## Homo sapiens Beta/gamma crystallin domain-containing protein 1 (CRYBG1) (entries 1 to 209 of 627)

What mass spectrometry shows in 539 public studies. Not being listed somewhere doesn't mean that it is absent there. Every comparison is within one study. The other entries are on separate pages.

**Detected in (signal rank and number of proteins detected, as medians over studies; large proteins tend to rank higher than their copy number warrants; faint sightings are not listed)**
* giant cell tumor of bone cells: #79 of 7000 (1 study)
* cultured breast cell line: #86 of 6900 (1 study)
* urothelial cells: #180 of 7500 (1 study)
* urothelial cells (Homo sapiens with BK polyomavirus): #180 of 7500 (1 study)
* luminal progenitor cells: #210 of 5800 (1 study)
* N/TERT-1 keratinocytes: #230 of 6900 (1 study)
* HBEC3-KT cells: #220 of 4600 (1 study)
* SU.86.86 cells: #380 of 7900 (1 study)
* 1BR3-hTERT cells: #420 of 7400 (1 study)
* LS180 cells: #560 of 11000 (1 study)
* HaCaT cells (Homo sapiens with Human alphaherpesvirus 1): #420 of 5800 (1 study)
* 1321N1 cells: #580 of 11000 (1 study)
* KM12L4a cells: #440 of 5600 (1 study)
* MDA-MB-468 cells: #460 of 6200 (4 studies, 230 to 690)
* esophagus: #340 of 2800 (6 studies, 97 to 1200)
* bone marrow mesenchymal stem cells: #570 of 7100 (1 study)
* HFFF-TERT fibroblasts (Homo sapiens with human cytomegalovirus): #540 of 5800 (1 study)
* NCM460 cells: #260 of 1300 (1 study)
* SCC13 cells: #490 of 4400 (1 study)
* HFFF-TERT fibroblasts: #640 of 6900 (2 studies, 520 to 760)
* VCaP cells: #610 of 6300 (2 studies, 610 to 620)
* hair shaft: #160 of 440 (1 study)
* pericytes (Homo sapiens with Severe acute respiratory syndrome coronavirus 2): #640 of 6500 (1 study)
* GP2d cells: #630 of 6200 (1 study)
* fibroblasts (Homo sapiens with Murine respirovirus): #690 of 7300 (1 study)
* pericytes (Homo sapiens with Human immunodeficiency virus 1 with Severe acute respiratory syndrome coronavirus 2): #650 of 6500 (1 study)
* OKF6/TERT1 cells: #530 of 4100 (1 study)
* LM2 cells: #710 of 7400 (1 study)
* SNU-C5 cells (Homo sapiens with Escherichia coli): #790 of 9100 (1 study)
* bronchial epithelial cells (Homo sapiens with Severe acute respiratory syndrome coronavirus 2): #620 of 5400 (1 study)
* HFFF-TERT fibroblasts (Homo sapiens with Vaccinia virus): #710 of 6900 (2 studies, 540 to 880)
* bronchial epithelial cells (Homo sapiens with Severe acute respiratory syndrome-related coronavirus): #630 of 5400 (1 study)
* endothelial colony forming cells: #800 of 8300 (1 study)
* SNU-C5 cells: #810 of 8000 (1 study)
* pericytes: #750 of 6500 (1 study)
* MFM223 and MDA-MB-231 cells: #790 of 6900 (1 study)
* bronchial epithelial cells: #590 of 3700 (3 studies, 570 to 1300)
* NCI-H1975 cells: #720 of 5500 (2 studies, 490 to 940)
* ABC-1 cells: #570 of 3300 (1 study)
* inner foreskin: #260 of 580 (1 study)
* pleura: #840 of 5500 (1 study)
* epidermis of skin equivalent: #690 of 3700 (1 study)
* outer foreskin: #290 of 600 (1 study)
* HaCaT cells: #830 of 4900 (6 studies, 430 to 1500)
* mesenchymal stem cells: #1100 of 6900 (2 studies, 400 to 1700)
* head and neck squamous cell carcinoma tumor: #1200 of 9200 (1 study)
* foreskin fibroblasts: #1100 of 7200 (1 study)
* LS174T cells: #780 of 3500 (1 study)
* SCaBER cells: #980 of 5400 (1 study)
* N/TERT keratinocytes: #920 of 4700 (1 study)
* A431/CCKBR cells: #830 of 3500 (1 study)
* U-87 MG cells: #1000 of 5200 (4 studies, 300 to 1600)
* H441 cells: #1200 of 7600 (3 studies, 760 to 2500)
* HFFF2 cells: #1100 of 6700 (1 study)
* prostate tumor orthograft (Homo sapiens with Mus musculus): #780 of 3100 (1 study)
* SaOS-2 cells: #1200 of 7000 (1 study)
* renal proximal tubular epithelial cells: #1200 of 7500 (1 study)
* organotypic epidermis: #1200 of 6700 (1 study)
* enteroids: #1100 of 6300 (1 study)
* MCF10A cells: #1100 of 5600 (9 studies, middle half 790 to 1300)
* HPDE cells: #720 of 2500 (1 study)
* intermediate monocytes: #920 of 4100 (1 study)
* KYSE-270 cells: #1300 of 8300 (1 study)
* Panc-1 cells: #1200 of 6600 (5 studies, 850 to 2300)
* uterine fluid: #730 of 2400 (1 study)
* NCI-H292 cells: #1100 of 6000 (1 study)
* T47D cells: #1100 of 5600 (5 studies, 950 to 2700)
* sputum: #660 of 1900 (2 studies, 580 to 730)
* A431 cells: #1300 of 7900 (3 studies, 1100 to 2600)
* craniopharyngioma: #1100 of 5300 (1 study)
* stratum corneum: #910 of 3500 (1 study)
* MDA-MB-231-LM2 cells: #1200 of 5600 (1 study)
* SW1710 cells: #780 of 2500 (1 study)
* epithelial cells: #840 of 2900 (1 study)
* esophageal epithelium: #780 of 2500 (1 study)
* U1 cells (Homo sapiens with Human immunodeficiency virus 1): #1300 of 6400 (1 study)
* epidermis: #720 of 2100 (4 studies, 440 to 1000)
* soleus muscle: #1200 of 5800 (1 study)
* U937 cells: #1200 of 5400 (6 studies, 500 to 2000)
* OE33 cells: #1100 of 4600 (2 studies, 960 to 1200)
* BJ-5ta cells: #1300 of 6400 (1 study)
* MCF7 and T47D cells: #1400 of 7400 (1 study)
* renal proximal tubular epithelial cells (Homo sapiens with BK polyomavirus): #1400 of 7500 (1 study)
* CD8+ CAR-T cells: #1300 of 6400 (1 study)
* osteosarcoma cells: #1400 of 7100 (1 study)
* AsPC-1 cells: #1400 of 6700 (1 study)
* BT-20 cells: #1300 of 6000 (2 studies, 220 to 2400)
* HGEK-16 gingival keratinocytes: #970 of 3100 (1 study)
* peripheral blood mononuclear cells: #1300 of 5900 (5 studies, 930 to 4000)
* skin organoid epidermis: #1500 of 7100 (1 study)
* SK-BR-3 cells: #1300 of 5600 (3 studies, 860 to 1800)
* Capan-2 cells: #1200 of 4900 (1 study)
* OCI-Ly1 cells: #1600 of 7900 (1 study)
* A-498 cells: #1300 of 5300 (2 studies, 650 to 2000)
* HGEK-16 gingival keratinocytes (Homo sapiens with Aggregatibacter aphrophilus): #1000 of 3300 (1 study)
* limbal epithelial stem cells: #1200 of 4100 (1 study)
* MM6 cells: #1400 of 5900 (1 study)
* CD4+CCR6+ T cells: #1300 of 5000 (1 study)
* HGEK-16 gingival keratinocytes (Homo sapiens with Aggregatibacter aphrophilus with Aggregatibacter actinomycetemcomitans): #1000 of 3300 (1 study)
* NALM-6 cells: #1700 of 8100 (1 study)
* cervical squamous cell carcinoma cells: #1500 of 6300 (1 study)
* HGEK-16 gingival keratinocytes (Homo sapiens with Aggregatibacter actinomycetemcomitans): #1100 of 3300 (1 study)
* TIG-3 cells: #1500 of 6700 (1 study)
* EBC-1 cells: #1400 of 5000 (2 studies, 1200 to 1500)
* H1975 cells: #1100 of 3000 (1 study)
* T2 cells: #1300 of 4700 (1 study)
* BxPC-3 cells: #1100 of 3300 (3 studies, 1100 to 1600)
* alveolar type 2 epithelial cells: #1000 of 2600 (1 study)
* RERF-LC-KJ cells: #1100 of 3300 (1 study)
* colorectal cancer organoids: #1600 of 6200 (3 studies, 1600 to 1900)
* SK-N-SH cells: #1200 of 3300 (1 study)
* BT-474 cells: #1600 of 5800 (4 studies, 890 to 2000)
* HPAF-II cells: #1200 of 3400 (2 studies, 1100 to 1300)
* fibroblasts (Homo sapiens with human cytomegalovirus): #1700 of 6600 (1 study)
* trophoblast stem cells: #1500 of 5200 (2 studies, 650 to 2300)
* ML-2 cells: #1600 of 5800 (1 study)
* saliva: #720 of 1200 (1 study)
* H1792 cells: #1100 of 2900 (1 study)
* macrophages: #1300 of 3900 (1 study)
* placenta: #840 of 1600 (1 study)
* Mono-Mac-6 cells: #1600 of 6000 (1 study)
* HPNE cells: #1500 of 4900 (1 study)
* Calu-3 cells (Homo sapiens with Severe acute respiratory syndrome coronavirus 2): #1800 of 7400 (4 studies, 940 to 2500)
* colon organoids: #1600 of 5400 (2 studies, 1200 to 1900)
* keratinocytes: #1400 of 4200 (5 studies, 350 to 2500)
* epidermal keratinocytes: #1300 of 3400 (2 studies, 790 to 1700)
* KGN cells: #1300 of 3800 (2 studies, 1300 to 1400)
* CuFi-5 cells: #1300 of 3700 (1 study)
* B cells: #1500 of 4900 (2 studies, 1500 to 1600)
* EGI-1 cells: #1700 of 5800 (1 study)
* QH cells: #1300 of 3500 (1 study)
* SK-N-SH cells (Homo sapiens with West Nile virus): #1300 of 3200 (1 study)
* SUM159PT cells: #1700 of 5400 (2 studies, 950 to 2400)
* iPSC-derived astrocytes: #1900 of 6900 (3 studies, 1000 to 4100)
* skin: #1400 of 3700 (7 studies, 330 to 2100)
* T cells: #1400 of 3900 (6 studies, 670 to 2300)
* MCF7 cells: #1800 of 6500 (14 studies, middle half 1200 to 2700)
* SNU-423 cells: #1900 of 6600 (1 study)
* GAMG cells: #1900 of 7000 (2 studies, 1600 to 2200)
* lymphoma cell lines: #2200 of 9100 (1 study)
* SK-N-SH cells (Homo sapiens with Severe acute respiratory syndrome coronavirus 2): #1600 of 4600 (1 study)
* SW1990 cells: #1900 of 7000 (1 study)
* U251 cells: #1700 of 5400 (3 studies, 1200 to 2000)
* memory T cells: #1700 of 5500 (1 study)
* HT-29 cells: #2000 of 7500 (5 studies, 120 to 4000)
* SK-N-SH cells (Homo sapiens with Japanese encephalitis virus): #1300 of 3200 (1 study)
* EOL-1 cells: #1800 of 5900 (1 study)
* PC-3 and PC-3M cells: #1200 of 2600 (1 study)
* endothelial cells: #1600 of 4300 (1 study)
* lung: #2300 of 8800 (3 studies, 780 to 3700)
* 143B cells: #1600 of 4500 (1 study)
* colon goblet cells: #2000 of 6800 (1 study)
* epithelium overlying fibroblastic foci: #1200 of 2500 (1 study)
* breast tumor: #1700 of 4600 (5 studies, 1200 to 2800)
* MDA-MB-231 cells: #1900 of 5700 (17 studies, middle half 1400 to 2700)
* transplanted colon organoids: #1700 of 4700 (1 study)
* DLD-1 cells: #1500 of 3800 (9 studies, middle half 1300 to 1900)
* Calu-3 cells: #2200 of 7400 (2 studies, 1800 to 2500)
* CD34+ hematopoietic stem/progenitor cells: #2100 of 7000 (1 study)
* SW1463 cells: #2300 of 8600 (1 study)
* monocyte-derived macrophages: #1700 of 4300 (7 studies, 1200 to 2500)
* mature monocyte-derived dendritic cells: #1600 of 3800 (1 study)
* CD4+ CAR-T cells: #1800 of 5100 (1 study)
* LS1034 cells: #2300 of 7900 (1 study)
* Jurkat cells: #2100 of 6300 (16 studies, middle half 1700 to 2500)
* skeletal muscle myotubes: #1500 of 3400 (2 studies, 1300 to 1700)
* low-grade serous ovarian cancer cells: #1500 of 3400 (1 study)
* K029A cells: #2100 of 6300 (1 study)
* SCC61 cells: #1500 of 3300 (1 study)
* monocytes: #1400 of 2900 (4 studies, 1200 to 1900)
* urine: #1300 of 2300 (1 study)
* oral squamous cell carcinoma: #1800 of 4600 (1 study)
* MOLM-13 cells: #2300 of 7600 (2 studies, 2200 to 2400)
* BT-549 cells: #2200 of 7000 (3 studies, 2100 to 4700)
* SCC-25 cells: #1500 of 3300 (1 study)
* HT-1080 cells: #2500 of 8500 (2 studies, 2300 to 2700)
* subcutaneous adipose tissue: #1900 of 4800 (2 studies, 600 to 3200)
* DU145 cells: #2100 of 6200 (2 studies, 1500 to 2800)
* CD8+ T cells: #1300 of 2100 (1 study)
* mammary epithelial and breast cancer cell lines: #1800 of 4300 (1 study)
* NCH82 cells: #1400 of 2600 (1 study)
* HBLAK cells: #1400 of 2400 (1 study)
* HL-60 cells: #2000 of 5400 (3 studies, 1700 to 3000)
* Ramos cells: #2200 of 6600 (3 studies, 610 to 2900)
* circulating osteoprogenitor cells: #1500 of 2900 (1 study)
* HMy2.C1R cells: #2500 of 7700 (1 study)
* monocytes (Homo sapiens with Zika virus): #1500 of 2800 (1 study)
* dermal fibroblasts: #2200 of 6100 (4 studies, 1300 to 2700)
* Caco-2 cells (Homo sapiens with Severe acute respiratory syndrome coronavirus 2): #2200 of 6300 (2 studies, 2100 to 2300)
* 786-O cells: #1100 of 1600 (1 study)
* HFFF2 cells (Homo sapiens with Human betaherpesvirus 5): #2300 of 6800 (1 study)
* PNT1A cells: #2100 of 5300 (1 study)
* placental villi (Homo sapiens with Zika virus): #1600 of 3200 (1 study)
* BLM cells: #2500 of 7700 (1 study)
* bronchoalveolar lavage fluid: #1300 of 2000 (1 study)
* gingival crevicular fluid (Homo sapiens with microbial community): #1400 of 2500 (1 study)
* gastric cancer cell lines: #2500 of 7500 (1 study)
* intestinal organoid monolayers (Homo sapiens with microbial community): #2300 of 6300 (1 study)
* lung tumor: #2200 of 5800 (2 studies, 2100 to 2400)
* KM12 cells: #2200 of 5500 (2 studies, 1500 to 2800)
* colorectal adenoma: #2100 of 5200 (2 studies, 1600 to 2600)
* JSQ-3 cells: #1700 of 3300 (1 study)
* glioblastoma cells: #2500 of 7200 (1 study)
* SD-1 cells: #2200 of 5700 (1 study)
* glioma stem cells: #2700 of 8500 (2 studies, 1100 to 4400)
* aortic smooth muscle cells: #2200 of 5300 (1 study)
* Panc 10.05 cells: #2200 of 5500 (1 study)
* KM12SM cells: #2400 of 6700 (1 study)
* skin fibroblasts: #2100 of 4900 (4 studies, 1600 to 2500)